# Protein abundance in vehicle-treated mouse 3T3 fibroblasts (rows 1–279 of 3914)

Mouse 3T3 fibroblasts, an immortalised embryonic fibroblast line, were grown in culture, given the solvent DMSO as a vehicle control, and analysed as whole-cell lysates by label-free proteomics. They served as the reference for an experiment that lowered global protein synthesis with cycloheximide.

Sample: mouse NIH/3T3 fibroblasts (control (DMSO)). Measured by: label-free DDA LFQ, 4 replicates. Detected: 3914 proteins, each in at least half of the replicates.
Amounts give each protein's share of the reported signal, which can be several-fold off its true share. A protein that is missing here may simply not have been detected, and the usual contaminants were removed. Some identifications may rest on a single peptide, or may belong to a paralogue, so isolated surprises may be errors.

| Rank | Gene | Protein name | Share (%) |
| --- | --- | --- | --- |
| 1 | Actg1 | Actin, cytoplasmic 2 | 4.1 |
| 2 | Ahnak | AHNAK nucleoprotein | 2.6 |
| 3 | Vim/Prph/Des | Vimentin | 2.1 |
| 4 | Hspa8 | Heat shock cognate 71 kDa protein | 1.8 |
| 5 | Eef1a1/Eef1a2 | Elongation factor 1-alpha 1 | 1.4 |
| 6 | Hsp90ab1/Eea1 | Heat shock protein HSP 90-beta | 1.4 |
| 7 | Eno1 | Alpha-enolase | 1.3 |
| 8 | Pkm | Pyruvate kinase PKM | 1.3 |
| 9 | Tubb4b/Tubb4a | Tubulin beta-4B chain | 1.2 |
| 10 | Myh9 | Myosin-9 | 1.1 |
| 11 | H4c1 | Histone H4 | 1 |
| 12 | Gapdh/Gapdhs | Glyceraldehyde-3-phosphate dehydrogenase | 1 |
| 13 | Tuba1c | Tubulin alpha-1C chain | 0.99 |
| 14 | H2bc4/H2bc18/H2bc9/… | Histone H2B type 1-C/E/G | 0.99 |
| 15 | Plec | Plectin | 0.98 |
| 16 | Hspd1 | 60 kDa heat shock protein, mitochondrial | 0.95 |
| 17 | Anxa2 | Annexin A2 | 0.94 |
| 18 | Ppia | Peptidyl-prolyl cis-trans isomerase A | 0.83 |
| 19 | Pgk1/Pgk2 | Phosphoglycerate kinase 1 | 0.75 |
| 20 | Ywhae | 14-3-3 protein epsilon | 0.73 |
| 21 | Eef2 | Elongation factor 2 | 0.72 |
| 22 | Lgals1 | Galectin-1 | 0.7 |
| 23 | Cfl1 | Cofilin-1 | 0.66 |
| 24 | P4hb | Protein disulfide-isomerase | 0.65 |
| 25 | Lmna | Prelamin-A/C | 0.59 |
| 26 | Flnb | Filamin-B | 0.56 |
| 27 | H3c2 | Histone H3.2 | 0.56 |
| 28 | Hsp90b1 | Endoplasmin | 0.55 |
| 29 | S100a4 | Protein S100-A4 | 0.53 |
| 30 | Npm1 | Nucleophosmin | 0.52 |
| 31 | Atp5f1b | ATP synthase F(1) complex catalytic subunit beta, mitochondrial | 0.51 |
| 32 | Hspa5 | Endoplasmic reticulum chaperone BiP | 0.51 |
| 33 | Flna | Filamin-A | 0.5 |
| 34 | Pdia3 | Protein disulfide-isomerase A3 | 0.49 |
| 35 | Hsp90aa1 | Heat shock protein HSP 90-alpha | 0.47 |
| 36 | Anxa1 | Annexin A1 | 0.47 |
| 37 | Ncl | Nucleolin | 0.46 |
| 38 | Tpi1 | Triosephosphate isomerase | 0.46 |
| 39 | Tubb5 | Tubulin beta-5 chain | 0.42 |
| 40 | Nme2 | Nucleoside diphosphate kinase B | 0.41 |
| 41 | Ywhaz | 14-3-3 protein zeta/delta | 0.4 |
| 42 | Vcp | Transitional endoplasmic reticulum ATPase | 0.4 |
| 43 | H2ax/H2ac21 | Histone H2AX | 0.37 |
| 44 | Serpinh1 | Serpin H1 | 0.35 |
| 45 | Prdx1 | Peroxiredoxin-1 | 0.35 |
| 46 | Atp5f1a | ATP synthase F(1) complex subunit alpha, mitochondrial | 0.35 |
| 47 | Cltc | Clathrin heavy chain 1 | 0.34 |
| 48 | Eef1g | Elongation factor 1-gamma | 0.33 |
| 49 | Pfn1 | Profilin-1 | 0.33 |
| 50 | S100a6 | Protein S100-A6 | 0.32 |
| 51 | Aldoa | Fructose-bisphosphate aldolase A | 0.32 |
| 52 | Txn | Thioredoxin | 0.31 |
| 53 | Actn4 | Alpha-actinin-4 | 0.3 |
| 54 | Ldha | L-lactate dehydrogenase A chain | 0.29 |
| 55 | Stip1 | Stress-induced-phosphoprotein 1 | 0.29 |
| 56 | Rplp2 | Large ribosomal subunit protein P2 | 0.28 |
| 57 | Cct2 | T-complex protein 1 subunit beta | 0.28 |
| 58 | Eif5a/Eif5a2 | Eukaryotic translation initiation factor 5A-1 | 0.27 |
| 59 | Mdh2 | Malate dehydrogenase, mitochondrial | 0.27 |
| 60 | Fasn | Fatty acid synthase | 0.26 |
| 61 | Hnrnpk | Heterogeneous nuclear ribonucleoprotein K | 0.25 |
| 62 | Rpsa | Small ribosomal subunit protein uS2 | 0.25 |
| 63 | Pgam1/Pgam2 | Phosphoglycerate mutase 1 | 0.25 |
| 64 | Msn | Moesin | 0.24 |
| 65 | Arhgdia | Rho GDP-dissociation inhibitor 1 | 0.24 |
| 66 | Kpnb1 | Importin subunit beta-1 | 0.24 |
| 67 | Eif4a1 | Eukaryotic initiation factor 4A-I | 0.24 |
| 68 | Rplp0 | Large ribosomal subunit protein uL10 | 0.23 |
| 69 | Sptbn1/Sptb | Spectrin beta chain, non-erythrocytic 1 | 0.23 |
| 70 | Rps3a | Small ribosomal subunit protein eS1 | 0.23 |
| 71 | S100a11 | Protein S100-A11 | 0.23 |
| 72 | Eef1b | Elongation factor 1-beta | 0.23 |
| 73 | Hspa9 | Stress-70 protein, mitochondrial | 0.22 |
| 74 | Calr | Calreticulin | 0.22 |
| 75 | Cct3 | T-complex protein 1 subunit gamma | 0.22 |
| 76 | Esd | S-formylglutathione hydrolase | 0.22 |
| 77 | Hnrnpa2b1 | Heterogeneous nuclear ribonucleoproteins A2/B1 | 0.22 |
| 78 | Eef1d | Elongation factor 1-delta | 0.21 |
| 79 | Dync1h1 | Cytoplasmic dynein 1 heavy chain 1 | 0.21 |
| 80 | Cct5 | T-complex protein 1 subunit epsilon | 0.21 |
| 81 | Hspe1 | 10 kDa heat shock protein, mitochondrial | 0.21 |
| 82 | Pdia6 | Protein disulfide-isomerase A6 | 0.21 |
| 83 | Iqgap1 | Ras GTPase-activating-like protein IQGAP1 | 0.2 |
| 84 | Rack1 | Small ribosomal subunit protein RACK1 | 0.2 |
| 85 | Ran/Rasl2-9 | GTP-binding nuclear protein Ran | 0.2 |
| 86 | Hnrnpu | Heterogeneous nuclear ribonucleoprotein U | 0.2 |
| 87 | Gsn | Gelsolin | 0.2 |
| 88 | Hspa4 | Heat shock 70 kDa protein 4 | 0.2 |
| 89 | Myl6 | Myosin light polypeptide 6 | 0.2 |
| 90 | Hnrnpa1 | Heterogeneous nuclear ribonucleoprotein A1 | 0.19 |
| 91 | Tcp1 | T-complex protein 1 subunit alpha | 0.19 |
| 92 | Rps3 | Small ribosomal subunit protein uS3 | 0.19 |
| 93 | Prdx4 | Peroxiredoxin-4 | 0.18 |
| 94 | Rpl3/Rpl3l | Large ribosomal subunit protein uL3 | 0.18 |
| 95 | Canx | Calnexin | 0.17 |
| 96 | Cct4 | T-complex protein 1 subunit delta | 0.17 |
| 97 | Pebp1/Pbp2 | Phosphatidylethanolamine-binding protein 1 | 0.17 |
| 98 | Cct8 | T-complex protein 1 subunit theta | 0.17 |
| 99 | Hnrnpa3 | Heterogeneous nuclear ribonucleoprotein A3 | 0.17 |
| 100 | Rps27a/Uba52/Ubb/… | Ubiquitin-ribosomal protein eS31 fusion protein | 0.16 |
| 101 | Rpl6 | Large ribosomal subunit protein eL6 | 0.16 |
| 102 | Gdi2 | Rab GDP dissociation inhibitor beta | 0.16 |
| 103 | Rps4x | Small ribosomal subunit protein eS4 | 0.16 |
| 104 | Rps2 | Small ribosomal subunit protein uS5 | 0.16 |
| 105 | Rps7 | Small ribosomal subunit protein eS7 | 0.15 |
| 106 | Actn1 | Alpha-actinin-1 | 0.15 |
| 107 | Rnh1 | Ribonuclease inhibitor | 0.15 |
| 108 | Hsph1 | Heat shock protein 105 kDa | 0.15 |
| 109 | Tln1 | Talin-1 | 0.15 |
| 110 | Cct7 | T-complex protein 1 subunit eta | 0.15 |
| 111 | Rpl10a | Ribosomal protein | 0.15 |
| 112 | Cap1/Cap2 | Adenylyl cyclase-associated protein 1 | 0.15 |
| 113 | Hnrnpm/Plvap | Heterogeneous nuclear ribonucleoprotein M | 0.15 |
| 114 | Cct6a/Cct6b | T-complex protein 1 subunit zeta | 0.15 |
| 115 | Ywhaq | 14-3-3 protein theta | 0.15 |
| 116 | H1-4 | Histone H1.4 | 0.15 |
| 117 | Ckap4 | Cytoskeleton-associated protein 4 | 0.15 |
| 118 | Rpl17 | Large ribosomal subunit protein uL22 | 0.15 |
| 119 | Hdlbp | Vigilin | 0.15 |
| 120 | Atic | Bifunctional purine biosynthesis protein ATIC | 0.15 |
| 121 | Ddx5 | Probable ATP-dependent RNA helicase DDX5 | 0.15 |
| 122 | Rpl11 | Large ribosomal subunit protein uL5 | 0.15 |
| 123 | Aco2 | Aconitate hydratase, mitochondrial | 0.14 |
| 124 | Cyb5r3 | NADH-cytochrome b5 reductase 3 | 0.14 |
| 125 | Rps12 | Small ribosomal subunit protein eS12 | 0.14 |
| 126 | Snd1 | Staphylococcal nuclease domain-containing protein 1 | 0.14 |
| 127 | Prep | Prolyl endopeptidase | 0.14 |
| 128 | Vcl | Vinculin | 0.14 |
| 129 | Rpl7 | Large ribosomal subunit protein uL30 | 0.14 |
| 130 | Rpl4 | Large ribosomal subunit protein uL4 | 0.14 |
| 131 | Rps13 | Small ribosomal subunit protein uS15 | 0.14 |
| 132 | Ddb1 | DNA damage-binding protein 1 | 0.13 |
| 133 | Rps11 | Small ribosomal subunit protein uS17 | 0.13 |
| 134 | Pabpc1/Pabpc1l | Polyadenylate-binding protein 1 | 0.13 |
| 135 | Rps9 | Small ribosomal subunit protein uS4 | 0.13 |
| 136 | Tkt | Transketolase | 0.13 |
| 137 | Psat1 | Phosphoserine aminotransferase | 0.13 |
| 138 | Rps8 | Small ribosomal subunit protein eS8 | 0.13 |
| 139 | Cand1 | Cullin-associated NEDD8-dissociated protein 1 | 0.13 |
| 140 | Rpn1 | Dolichyl-diphosphooligosaccharide--protein glycosyltransferase subunit 1 | 0.13 |
| 141 | Lrrc59 | Leucine-rich repeat-containing protein 59 | 0.12 |
| 142 | Mtap | S-methyl-5'-thioadenosine phosphorylase | 0.12 |
| 143 | Mybbp1a | Myb-binding protein 1A | 0.12 |
| 144 | Tuba4a | Tubulin alpha-4A chain | 0.12 |
| 145 | Ahnak2 | AHNAK nucleoprotein 2 | 0.12 |
| 146 | Nap1l1 | Nucleosome assembly protein 1-like 1 | 0.12 |
| 147 | Tagln2/Tagln3 | Transgelin-2 | 0.12 |
| 148 | Eftud2 | 116 kDa U5 small nuclear ribonucleoprotein component | 0.12 |
| 149 | Slc25a4/Slc25a31 | ADP/ATP translocase 1 | 0.12 |
| 150 | Rrbp1 | Ribosome-binding protein 1 | 0.11 |
| 151 | Ywhag | 14-3-3 protein gamma | 0.11 |
| 152 | Rps20 | Small ribosomal subunit protein uS10 | 0.11 |
| 153 | Rps18 | Small ribosomal subunit protein uS13 | 0.11 |
| 154 | Ehd1 | EH domain-containing protein 1 | 0.11 |
| 155 | Pgd | 6-phosphogluconate dehydrogenase, decarboxylating | 0.11 |
| 156 | Prdx6 | Peroxiredoxin-6 | 0.11 |
| 157 | Myl12a | Myosin, light chain 12A, regulatory, non-sarcomeric | 0.11 |
| 158 | Phgdh | D-3-phosphoglycerate dehydrogenase | 0.11 |
| 159 | Hnrnph1 | Heterogeneous nuclear ribonucleoprotein H | 0.11 |
| 160 | Flnc | Filamin-C | 0.11 |
| 161 | Rpl23 | Large ribosomal subunit protein uL14 | 0.11 |
| 162 | Anxa5 | Annexin A5 | 0.11 |
| 163 | Calm3/Calm2/Calm1/… | Calmodulin-3 | 0.11 |
| 164 | Idh2 | Isocitrate dehydrogenase [NADP], mitochondrial | 0.1 |
| 165 | Rpl12 | Large ribosomal subunit protein uL11 | 0.1 |
| 166 | Rpl5 | Large ribosomal subunit protein uL18 | 0.1 |
| 167 | Ipo5 | Importin-5 | 0.1 |
| 168 | Clic1 | Chloride intracellular channel protein 1 | 0.1 |
| 169 | Gpi | Glucose-6-phosphate isomerase | 0.1 |
| 170 | Lgals3 | Galectin-3 | 0.1 |
| 171 | Myof/Dysf | Myoferlin | 0.099 |
| 172 | Eif3a | Eukaryotic translation initiation factor 3 subunit A | 0.098 |
| 173 | Gstm1 | Glutathione S-transferase Mu 1 | 0.098 |
| 174 | Hnrnpf | Heterogeneous nuclear ribonucleoprotein F | 0.098 |
| 175 | Actbl2 | Beta-actin-like protein 2 | 0.097 |
| 176 | Mif | Macrophage migration inhibitory factor | 0.094 |
| 177 | Ranbp1 | Ran-specific GTPase-activating protein | 0.094 |
| 178 | Wdr1 | WD repeat-containing protein 1 | 0.093 |
| 179 | Pcbp1/Pcbp4 | Poly(rC)-binding protein 1 | 0.093 |
| 180 | Ptbp1 | Polypyrimidine tract-binding protein 1 | 0.093 |
| 181 | Iap | IgE-binding protein | 0.093 |
| 182 | Rpn2 | Dolichyl-diphosphooligosaccharide--protein glycosyltransferase subunit 2 | 0.093 |
| 183 | Rps25 | Small ribosomal subunit protein eS25 | 0.091 |
| 184 | Ppa1 | Inorganic pyrophosphatase | 0.091 |
| 185 | Vdac1 | Non-selective voltage-gated ion channel VDAC1 | 0.091 |
| 186 | Fabp5 | Fatty acid-binding protein 5 | 0.09 |
| 187 | Ube2l3 | Ubiquitin-conjugating enzyme E2 L3 | 0.089 |
| 188 | Rpl7a | Large ribosomal subunit protein eL8 | 0.089 |
| 189 | Rps19 | Small ribosomal subunit protein eS19 | 0.089 |
| 190 | Col6a3 | Collagen alpha-3(VI) chain | 0.088 |
| 191 | Ahcy | Adenosylhomocysteinase | 0.088 |
| 192 | Pls3/Lcp1/Pls1 | Plastin-3 | 0.088 |
| 193 | Pcna | Proliferating cell nuclear antigen | 0.088 |
| 194 | Rps17 | Small ribosomal subunit protein eS17 | 0.088 |
| 195 | Set | Protein SET | 0.087 |
| 196 | Rpl13 | Large ribosomal subunit protein eL13 | 0.086 |
| 197 | Sfpq | Splicing factor, proline- and glutamine-rich | 0.085 |
| 198 | Hnrnpa0 | Heterogeneous nuclear ribonucleoprotein A0 | 0.085 |
| 199 | Arf5 | ADP-ribosylation factor 5 | 0.085 |
| 200 | Rps16 | Small ribosomal subunit protein uS9 | 0.083 |
| 201 | Fkbp4 | Peptidyl-prolyl cis-trans isomerase FKBP4 | 0.082 |
| 202 | Pa2g4 | Proliferation-associated protein 2G4 | 0.082 |
| 203 | Uba1/Uba1y | Ubiquitin-like modifier-activating enzyme 1 | 0.082 |
| 204 | Eprs1 | Bifunctional glutamate/proline--tRNA ligase | 0.081 |
| 205 | Tpm2 | Tropomyosin beta chain | 0.081 |
| 206 | Ppp2r1a | Serine/threonine-protein phosphatase 2A 65 kDa regulatory subunit A alpha isoform | 0.08 |
| 207 | Ddx39a | ATP-dependent RNA helicase DDX39A | 0.08 |
| 208 | Hnrnpl | Heterogeneous nuclear ribonucleoprotein L | 0.08 |
| 209 | Rpl27 | Large ribosomal subunit protein eL27 | 0.079 |
| 210 | Hnrnpab | Heterogeneous nuclear ribonucleoprotein A/B | 0.079 |
| 211 | Vat1 | Synaptic vesicle membrane protein VAT-1 homolog | 0.079 |
| 212 | Akr1b1 | Aldo-keto reductase family 1 member B1 | 0.078 |
| 213 | Rab7a | Ras-related protein Rab-7a | 0.078 |
| 214 | Taldo1 | Transaldolase | 0.078 |
| 215 | Rps14 | Small ribosomal subunit protein uS11 | 0.078 |
| 216 | Phb1 | Prohibitin 1 | 0.078 |
| 217 | Rplp1 | Large ribosomal subunit protein P1 | 0.077 |
| 218 | Cs | Citrate synthase, mitochondrial | 0.077 |
| 219 | S100a10 | Protein S100-A10 | 0.077 |
| 220 | St13 | Hsc70-interacting protein | 0.077 |
| 221 | Aars1 | Alanine--tRNA ligase, cytoplasmic | 0.076 |
| 222 | Cad/Cps1 | Multifunctional protein CAD | 0.076 |
| 223 | Got2 | Aspartate aminotransferase, mitochondrial | 0.076 |
| 224 | Rpl31 | Large ribosomal subunit protein eL31 | 0.075 |
| 225 | Rps6 | Small ribosomal subunit protein eS6 | 0.075 |
| 226 | Slc25a3 | Solute carrier family 25 member 3 | 0.075 |
| 227 | Cavin1 | Caveolae-associated protein 1 | 0.075 |
| 228 | Anxa3 | Annexin A3 | 0.074 |
| 229 | Sod1 | Superoxide dismutase [Cu-Zn] | 0.074 |
| 230 | Ugdh | UDP-glucose 6-dehydrogenase | 0.074 |
| 231 | Capg | Macrophage-capping protein | 0.073 |
| 232 | Atp2a2 | Sarcoplasmic/endoplasmic reticulum calcium ATPase 2 | 0.073 |
| 233 | Shmt2 | Serine hydroxymethyltransferase, mitochondrial | 0.073 |
| 234 | Rpl9 | Large ribosomal subunit protein uL6 | 0.073 |
| 235 | Psmd11 | 26S proteasome non-ATPase regulatory subunit 11 | 0.073 |
| 236 | Ptges3 | Prostaglandin E synthase 3 | 0.072 |
| 237 | Rpl18 | Large ribosomal subunit protein eL18 | 0.072 |
| 238 | Rps10 | Small ribosomal subunit protein eS10 | 0.072 |
| 239 | Glud1 | Glutamate dehydrogenase 1, mitochondrial | 0.072 |
| 240 | Rps5 | Small ribosomal subunit protein uS7 | 0.072 |
| 241 | Ddx21 | Nucleolar RNA helicase 2 | 0.071 |
| 242 | Ephx1 | Epoxide hydrolase 1 | 0.071 |
| 243 | Uggt1 | UDP-glucose:glycoprotein glucosyltransferase 1 | 0.071 |
| 244 | Ganab | Neutral alpha-glucosidase AB | 0.071 |
| 245 | Atp1a1/Atp1a2/Atp1a3/… | Sodium/potassium-transporting ATPase subunit alpha-1 | 0.071 |
| 246 | Nedd4 | E3 ubiquitin-protein ligase NEDD4 | 0.071 |
| 247 | Serpinb6 | Serpin B6 | 0.07 |
| 248 | Rars1 | Arginine--tRNA ligase, cytoplasmic | 0.07 |
| 249 | Tpm4 | Tropomyosin alpha-4 chain | 0.07 |
| 250 | Calu | Calumenin | 0.07 |
| 251 | Hadha | Trifunctional enzyme subunit alpha, mitochondrial | 0.07 |
| 252 | Psma5 | Proteasome subunit alpha type-5 | 0.07 |
| 253 | Copa | Coatomer subunit alpha | 0.068 |
| 254 | Dpysl2 | Dihydropyrimidinase-related protein 2 | 0.068 |
| 255 | Rpl30 | Large ribosomal subunit protein eL30 | 0.068 |
| 256 | Serbp1 | SERPINE1 mRNA-binding protein 1 | 0.067 |
| 257 | Actr3/Actr3b | Actin-related protein 3 | 0.067 |
| 258 | Prpf8 | Pre-mRNA-processing-splicing factor 8 | 0.067 |
| 259 | Ube2n/Ube2t | Ubiquitin-conjugating enzyme E2 N | 0.067 |
| 260 | Txndc5 | Thioredoxin domain-containing protein 5 | 0.067 |
| 261 | Dhx9 | ATP-dependent RNA helicase A | 0.066 |
| 262 | Vars1 | Valine--tRNA ligase | 0.066 |
| 263 | Syncrip | Heterogeneous nuclear ribonucleoprotein Q | 0.066 |
| 264 | G6pdx/G6pd2/Nf2 | Glucose-6-phosphate 1-dehydrogenase X | 0.066 |
| 265 | Eif3b | Eukaryotic translation initiation factor 3 subunit B | 0.066 |
| 266 | Rbbp7 | Histone-binding protein RBBP7 | 0.065 |
| 267 | Gls | Glutaminase kidney isoform, mitochondrial | 0.065 |
| 268 | Hdgf | Hepatoma-derived growth factor | 0.064 |
| 269 | Ap2b1 | AP-2 complex subunit beta | 0.064 |
| 270 | Npepps | Puromycin-sensitive aminopeptidase | 0.064 |
| 271 | Rpl22 | Large ribosomal subunit protein eL22 | 0.064 |
| 272 | Copb1 | Coatomer subunit beta | 0.064 |
| 273 | Dstn | Destrin | 0.064 |
| 274 | Eif3f | Eukaryotic translation initiation factor 3 subunit F | 0.064 |
| 275 | Map4 | Microtubule-associated protein 4 | 0.064 |
| 276 | Matr3 | Matrin-3 | 0.064 |
| 277 | Septin2 | Septin-2 | 0.063 |
| 278 | Rps15a | Small ribosomal subunit protein uS8 | 0.063 |
| 279 | Ywhab | 14-3-3 protein beta/alpha | 0.063 |

Cytoskeletal proteins lead the list, with cytoplasmic actin, AHNAK, vimentin, myosin-9 and plectin, followed by chaperones such as HSC70 and HSP90 and the glycolytic enzymes enolase, pyruvate kinase and GAPDH. S100-A4, galectin-1 and the collagen chaperone serpin H1 are all abundant, which fits a mesenchymal, fibroblast identity.